# Drosophila melanogaster Pal1, peptidylamidoglycolate lyase

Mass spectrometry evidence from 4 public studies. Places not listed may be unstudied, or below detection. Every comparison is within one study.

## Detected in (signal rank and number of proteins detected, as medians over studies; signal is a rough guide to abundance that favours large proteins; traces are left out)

flight muscle | #1200 of 2200 (1 study)
male accessory gland | #990 of 1500 (1 study)
prepupa | #2200 of 6900 (1 study)

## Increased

Drosophila melanogaster prepupae; Lsp2 knockdown vs control: 1.6-fold (n=6)

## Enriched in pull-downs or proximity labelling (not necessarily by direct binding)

NeutrAvidin pull-downs of biotinylated proteins from fat body of Drosophila melanogaster larvae 6 h after wing imaginal disc ablation; Golgi Mgat2-TurboID vs cytosolic V5-TurboID labeling: 45-fold (n=3)
NeutrAvidin pull-downs of biotinylated proteins from fat body of Drosophila melanogaster larvae 6 h after wing imaginal disc ablation; ER BirA*G3-ER vs cytosolic V5-TurboID labeling: 20-fold (n=3)
NeutrAvidin pull-downs of biotinylated proteins from fat body of Drosophila melanogaster larvae 6 h after wing imaginal disc ablation; Golgi Mgat2-TurboID vs lacZ without TurboID: 13-fold (n=3)
NeutrAvidin pull-downs of biotinylated proteins from fat body of Drosophila melanogaster larvae 0 h after wing imaginal disc ablation; Golgi Mgat2-TurboID vs cytosolic V5-TurboID labeling: 83-fold (n=3); this study has 5 more such comparisons